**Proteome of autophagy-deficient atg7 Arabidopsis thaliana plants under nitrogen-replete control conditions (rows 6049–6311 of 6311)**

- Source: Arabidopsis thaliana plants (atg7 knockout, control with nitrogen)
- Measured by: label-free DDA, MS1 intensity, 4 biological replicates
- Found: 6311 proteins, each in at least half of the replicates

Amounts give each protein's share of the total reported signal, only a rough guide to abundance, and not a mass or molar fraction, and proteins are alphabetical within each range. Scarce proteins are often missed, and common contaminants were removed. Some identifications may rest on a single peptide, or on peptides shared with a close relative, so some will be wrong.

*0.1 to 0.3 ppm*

| Gene | Description |
| --- | --- |
| APRR3 | Two-component response regulator-like APRR3 |
| APY1 | Apyrase 1 |
| ARPC1A | Actin-related protein 2/3 complex subunit 1A |
| At1g12760 | E3 ubiquitin-protein ligase At1g12760 |
| At1g14300 | Protein HGH1 homolog |
| At1g21900 | Transmembrane emp24 domain-containing protein p24delta5 |
| At1g27190 | Probable inactive receptor kinase At1g27190 |
| At1g32730 | Electron carrier/iron ion-binding protein |
| At1g48110 | evolutionarily conserved C-terminal region 7 |
| AT1G49510.3 | DELAYED PALE-GREENING1, embryo defective 1273 |
| At1g64500 | F1N19.7 |
| At1g73170 | P-loop containing nucleoside triphosphate hydrolases superfamily protein |
| At1g76280 | Pentatricopeptide repeat-containing protein At1g76280 |
| At2g05260 | (thale cress) hypothetical protein |
| At2g05755 | At2g05755 |
| At2g12550 | homolog of human NUB1 |
| At2g15270 | PRKR-interacting protein 1 |
| At2g25240 | Serpin-Z10 |
| At2g25760 | MUT9P-LIKE-KINASE 3, Arabidopsis EL1-like 1, Photoregulatory Protein Kinase 4 |
| At2g35900 | Mal d 1-associated protein |
| At2g36480 | Uncharacterized protein At2g36480 |
| At3g12650 | Transmembrane protein |
| At3g21310 | Core-2/I-branching beta-1,6-N-acetylglucosaminyltransferase family protein |
| At3g53040 | Late embryogenesis abundant protein At3g53040 |
| At3g62140 | FAM192A/Fyv6 N-terminal domain-containing protein |
| At4g21020 | Late embryogenesis abundant protein (LEA) family protein |
| At4g23540 | ARM repeat superfamily protein |
| AT4G36090.3 |  |
| AT4G38920.1 | vacuolar-type H(+)-ATPase C3 |
| AT5G02710.3 |  |
| At5g05360 | At5g05360 |
| At5g18470 | Bulb-type lectin domain-containing protein |
| At5g22100 | Probable RNA 3'-terminal phosphate cyclase-like protein |
| At5g24810 | ABC1 family protein |
| At5g35735 | Cytochrome b561 and DOMON domain-containing protein At5g35735 |
| At5g38020 | At5g38020 |
| AT5G38380.1 |  |
| At5g52380 | CCHC-type domain-containing protein |
| At5g56450 | Probable ADP,ATP carrier protein At5g56450 |
| At5g59210 | Myosin heavy chain-like protein |
| At5g63280 | (thale cress) hypothetical protein |
| ATL6 | E3 ubiquitin-protein ligase ATL6 |
| AUG2 | AUGMIN subunit 2 |
| BRIZ1 | BRAP2 RING ZnF UBP domain-containing protein 1 |
| BSK3 | Serine/threonine-protein kinase BSK3 |
| CEL5 | Endoglucanase 3 |
| CFM2 | CRM-domain containing factor CFM2, chloroplastic |
| CHR8 | Protein CHROMATIN REMODELING 8 |
| CKL7 | Casein kinase 1-like protein 7 |
| COR413PM1 | Cold-regulated 413 plasma membrane protein 1 |
| DCL4 | Dicer-like protein 4 |
| DWA2 | WD repeat-containing protein DWA2 |
| GA2 | Ent-kaur-16-ene synthase, chloroplastic |
| GH3.12 | 4-substituted benzoates-glutamate ligase GH3.12 |
| GLN1-4 | Glutamine synthetase cytosolic isozyme 1-4 |
| GSH3 | Probable glutamate dehydrogenase 3 |
| HAB1 | Protein phosphatase 2C 16 |
| JAC1 | J domain-containing protein required for chloroplast accumulation response 1 |
| KINUA | Kinesin-like protein KIN-UA |
| KLCR2 | Protein KINESIN LIGHT CHAIN-RELATED 2 |
| LTP10 | Non-specific lipid-transfer protein 10 |
| LTPG13 | Non-specific lipid transfer protein GPI-anchored 13 |
| LTPG2 | Non-specific lipid transfer protein GPI-anchored 2 |
| MBF1B | Multiprotein-bridging factor 1b |
| MEB1 | Membrane protein of ER body 1 |
| MOS1 | Protein MODIFIER OF SNC1 1 |
| MSL7 | Mechanosensitive ion channel protein 7 |
| NFYB10 | Nuclear transcription factor Y subunit B-10 |
| NOA1 | NO-associated protein 1, chloroplastic/mitochondrial |
| NUP107 | Nuclear pore complex protein NUP107 |
| NUP133 | Nuclear pore complex protein NUP133 |
| PANK1 | Pantothenate kinase 1 |
| PARG2 | Probable poly(ADP-ribose) glycohydrolase 2 |
| PAT1H1 | Protein PAT1 homolog 1 |
| PCMP-E95 | Pentatricopeptide repeat-containing protein At3g22150, chloroplastic |
| PCMP-H33 | Pentatricopeptide repeat-containing protein At2g29760, chloroplastic |
| PDF1.3 | Defensin-like protein 14 |
| PSI1 | Protein PSK SIMULATOR 1 |
| PUX9 | Plant UBX domain-containing protein 9 |
| PXG3 | Probable peroxygenase 3 |
| RGTA2 | Geranylgeranyl transferase type-2 subunit alpha 2 |
| RH18 | DEAD-box ATP-dependent RNA helicase 18 |
| RIC11 | CRIB domain-containing protein RIC11 |
| RLP4 | Receptor-like protein 4 |
| RMR4 | Receptor homology region, transmembrane domain- and RING domain-containing protein 4 |
| RPL36AA | Large ribosomal subunit protein eL42z/eL42y |
| RPP5 | Disease resistance protein RPP5 |
| RZ1B | Glycine-rich RNA-binding protein RZ1B |
| SMC3 | Structural maintenance of chromosomes protein 3 |
| TAF15B | Transcription initiation factor TFIID subunit 15b |
| TGD3 | Protein TRIGALACTOSYLDIACYLGLYCEROL 3, chloroplastic |
| THIM | Hydroxyethylthiazole kinase |
| THO1 | THO complex subunit 1 |
| UGT79B4 | UDP-glycosyltransferase 79B4 |
| VTE4 | Tocopherol O-methyltransferase, chloroplastic |

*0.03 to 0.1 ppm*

| Gene name | Protein name |
| --- | --- |
| AEL1 | Protein AE7-like 1 |
| AGD3 | ADP-ribosylation factor GTPase-activating protein AGD3 |
| ALG12 | Dol-P-Man:Man(7)GlcNAc(2)-PP-Dol alpha-1,6-mannosyltransferase |
| ALKBH1C | DNA N(6)-methyladenine demethylase ALKBH1C |
| APX6 | Putative L-ascorbate peroxidase 6 |
| APY2 | Apyrase 2 |
| At1g05150 | Uncharacterized TPR repeat-containing protein At1g05150 |
| At1g06240 | Uncharacterized protein At1g06240 |
| At1g07020 | Uncharacterized protein At1g07020 |
| AT1G14130.1 | DIOXYGENASE FOR AUXIN OXIDATION 1 |
| At1g19600 | At1g19600 |
| At1g27435 | Uncharacterized protein |
| At1g31550 | GDSL esterase/lipase At1g31550 |
| At1g45150 | Alpha-1,6-mannosyl-glycoprotein 2-beta-N-acetylglucosaminyltransferase |
| At1g58110 | Basic-leucine zipper (BZIP) transcription factor family protein |
| At1g61730 | Probable transcription factor At1g61730 |
| At1g72090 | Threonylcarbamoyladenosine tRNA methylthiotransferase |
| At1g79270 | evolutionarily conserved C-terminal region 8 |
| At1g80030 | DNA J protein A7 |
| At1g80190 | partner of SLD five 1 |
| At1g80640 | Probable receptor-like protein kinase At1g80640 |
| At2g02400 | NAD(P)-binding Rossmann-fold superfamily protein |
| At2g03360 | Glycosyltransferase |
| At2g19385 | At2g19385 |
| At2g20560 | DNAJ protein |
| At2g22795 | Uncharacterized protein |
| At2g23940 | Transmembrane protein |
| At2g27360 | GDSL esterase/lipase At2g27360 |
| At2g32450 | Uncharacterized TPR repeat-containing protein At2g32450 |
| At2g39360 | Probable receptor-like protein kinase At2g39360 |
| At2g45260 | constitutively stressed 1, CHIQUITA1 |
| At2g47010 | Calcium/calcium/calmodulin-dependent Serine/Threonine-kinase |
| At3g07910 | (thale cress) hypothetical protein |
| At3g11620 | Alpha/beta-Hydrolases superfamily protein |
| At3g17160 | At3g17160 |
| At3g32040 | Geranylgeranyl pyrophosphate synthase 12, chloroplastic |
| At3g46920 | Protein kinase superfamily protein with octicosapeptide/Phox/Bem1p domain |
| At3g51580 | (thale cress) hypothetical protein |
| At3g55600 | At3g55600 |
| At4g09580 | Uncharacterized membrane protein At4g09580 |
| At4g10955 | GDSL esterase/lipase At4g10955 |
| At4g14370 | Disease resistance protein |
| AT4G15020.2 |  |
| At4g18460 | D-aminoacyl-tRNA deacylase |
| At4g39470 | AT4g39470/F23K16_100 |
| At5g03440 | (thale cress) hypothetical protein |
| At5g10910 | Chloroplast MraW-Like |
| At5g15640 | Mitochondrial substrate carrier family protein |
| At5g15760 | Small ribosomal subunit protein cS23y |
| At5g20200 | NUCLEOPORIN 82 |
| At5g23400 | (thale cress) hypothetical protein |
| At5g27430 | Signal peptidase complex subunit 3B |
| AT5G51410.5 | LETHAL UNLESS CBC 7 RL |
| At5g53930 | Uncharacterized protein |
| At5g60170 | RNA binding (RRM/RBD/RNP motifs) family protein |
| BGLU10 | Beta-glucosidase 10 |
| BHLH81 | Transcription factor bHLH81 |
| BI-1 | Bax inhibitor 1 |
| CALS2 | Callose synthase 2 |
| CKL9 | Casein kinase 1-like protein 9 |
| CRRSP57 | Cysteine-rich repeat secretory protein 57 |
| CSLD3 | Cellulose synthase-like protein D3 |
| CUL3B | Cullin-3B |
| CYP71B28 | Cytochrome P450 71B28 |
| DEK2 | DEK domain-containing chromatin-associated protein 2 |
| DET2 | Steroid 5-alpha-reductase DET2 |
| ECT1 | YTH domain-containing protein ECT1 |
| FKBP42 | Peptidyl-prolyl cis-trans isomerase FKBP42 |
| FTSHI2 | Probable inactive ATP-dependent zinc metalloprotease FTSHI 2, chloroplastic |
| GIP1 | GBF-interacting protein 1 |
| GLN1-5 | Glutamine synthetase cytosolic isozyme 1-5 |
| GRXC1 | Glutaredoxin-C1 |
| HMA1 | Probable cadmium/zinc-transporting ATPase HMA1, chloroplastic |
| JAL9 | Jacalin-related lectin 9 |
| LBO1 | Protein LATERAL BRANCHING OXIDOREDUCTASE 1 |
| LIP1P | Lipoyl synthase, chloroplastic |
| MES17 | Methylesterase 17 |
| MKK3 | Mitogen-activated protein kinase kinase 3 |
| MSSP2 | Monosaccharide-sensing protein 2 |
| NEK5 | Serine/threonine-protein kinase Nek5 |
| NFYB2 | Nuclear transcription factor Y subunit B-2 |
| NPSN11 | Novel plant SNARE 11 |
| NRPB9B | DNA-directed RNA polymerases II, IV and V subunit 9B |
| NSP3 | Thiohydroximate-O-sulfate sulfur/sulfate-lyase (nitrile-forming) NSP3 |
| NUP50B | Nuclear pore complex protein NUP50B |
| PAT07 | Probable protein S-acyltransferase 7 |
| PCK2 | Phosphoenolpyruvate carboxykinase (ATP) 2 |
| PIRL1 | Plant intracellular Ras-group-related LRR protein 1 |
| RAPTOR1 | Regulatory-associated protein of TOR 1 |
| RCF3 | RNA-binding KH domain-containing protein RCF3 |
| RDM16 | Protein RDM16 |
| RFS1 | Probable galactinol--sucrose galactosyltransferase 1 |
| RH10 | DEAD-box ATP-dependent RNA helicase 10 |
| SCPL3 | Serine carboxypeptidase-like 3 |
| SIS8 | Probable serine/threonine-protein kinase SIS8 |
| SNI1 | Negative regulator of systemic acquired resistance SNI1 |
| SPP1 | Probable sucrose-phosphatase 1 |
| SR45 | Serine/arginine-rich splicing factor SR45 |
| SUGTL4 | Sugar transporter ERD6-like 1 |
| SYP122 | Syntaxin-122 |
| TCP8 | Transcription factor TCP8 |
| THO5B | THO complex subunit 5B |
| TIC | Protein TIME FOR COFFEE |
| TOL4 | TOM1-like protein 4 |
| UBL5 | Ubiquitin-like protein 5 |
| UGT72E3 | UDP-glycosyltransferase 72E3 |
| VRN1 | B3 domain-containing transcription factor VRN1 |
| WRKY1 | WRKY transcription factor 1 |
| XRCC1 | DNA-repair protein XRCC1 |

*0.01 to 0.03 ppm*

| Gene | Protein |
| --- | --- |
| ABCG6 | ABC transporter G family member 6 |
| ARP | DNA-(apurinic or apyrimidinic site) endonuclease, chloroplastic |
| At1g01770 | Propionyl-CoA carboxylase |
| AT1G27760.3 | SALT-TOLERANCE 32 |
| At1g48430 | AT1G48430 protein |
| At1g61080 | Hydroxyproline-rich glycoprotein family protein |
| At1g62730 | At1g62730 |
| AT1G70480.2 |  |
| At2g30530 | (thale cress) hypothetical protein |
| At2g40070 | Basic Proline-rich Protein 1 |
| At2g42310 | Uncharacterized protein |
| At3g23510 | Amine oxidase domain-containing protein |
| At3g24255 | RNA-directed DNA polymerase (Reverse transcriptase)-related family protein |
| At3g26100 | RCC1-like domain-containing protein |
| At3g26250 | Cysteine/Histidine-rich C1 domain family protein |
| At4g01000 | At4g01000 |
| At5g15030 | Paired amphipathic helix (PAH2) superfamily protein |
| At5g18640 | Alpha/beta-Hydrolases superfamily protein |
| At5g43450 | 1-aminocyclopropane-1-carboxylate oxidase homolog 10 |
| B3GALT12 | Probable beta-1,3-galactosyltransferase 12 |
| BAP1 | BON1-associated protein 1 |
| CASP3 | Casparian strip membrane protein 3 |
| CHL1 | Disease resistance protein CHL1 |
| CMT2 | DNA (cytosine-5)-methyltransferase CMT2 |
| CPL2 | RNA polymerase II C-terminal domain phosphatase-like 2 |
| DF1 | Trihelix transcription factor DF1 |
| DRB2 | Double-stranded RNA-binding protein 2 |
| HESO1 | Protein HESO1 |
| KIN7K | Kinesin-like protein KIN-7K, chloroplastic |
| LOX6 | Lipoxygenase 6, chloroplastic |
| LWD1 | WD repeat-containing protein LWD1 |
| MBP2C | Protein MICROTUBULE BINDING PROTEIN 2C |
| MCU2 | Calcium uniporter protein 2, mitochondrial |
| NPF5.13 | Protein NRT1/ PTR FAMILY 5.13 |
| OFUT15 | O-fucosyltransferase 15 |
| PAPS4 | Nuclear poly(A) polymerase 4 |
| PHR2 | Blue-light photoreceptor PHR2 |
| RABA2B | Ras-related protein RABA2b |
| SHM6 | Serine hydroxymethyltransferase 6 |
| TAF15 | Transcription initiation factor TFIID subunit 15 |
| USPL1 | BURP domain protein USPL1 |

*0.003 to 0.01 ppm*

| Gene name | Name |
| --- | --- |
| At1g20600 | B3 domain-containing protein At1g20600 |
| At1g47970 | At1g47970 |
| At4g01160 | BTB/POZ domain-containing protein At4g01160 |
| At4g04730 | Putative zinc finger protein |
| At4g04760 | Sugar transporter ERD6-like 15 |
| At4g25140 | Oleosin 18.5 kDa |
| At5g02670 | Uncharacterized protein |
| At5g53420 | CONSTANS, CO-like and TOC1 motif |
| EREL1 | PX domain-containing protein EREL1 |
| HSP23.5 | 23.5 kDa heat shock protein, mitochondrial |
| KELP | RNA polymerase II transcriptional coactivator KELP |
| MT3 | Metallothionein-like protein 3 |
| PCMP-E65 | Putative pentatricopeptide repeat-containing protein At1g64310 |
| RECQL4A | ATP-dependent DNA helicase Q-like 4A |
| WAKL18 | Wall-associated receptor kinase-like 18 |

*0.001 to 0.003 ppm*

| Gene name | Protein |
| --- | --- |
| JMJ25 | Lysine-specific demethylase JMJ25 |
| RRP44A | Exosome complex exonuclease RRP44 homolog A |

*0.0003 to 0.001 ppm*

| Gene name | Description |
| --- | --- |
| At1g47300 | Putative F-box protein At1g47300 |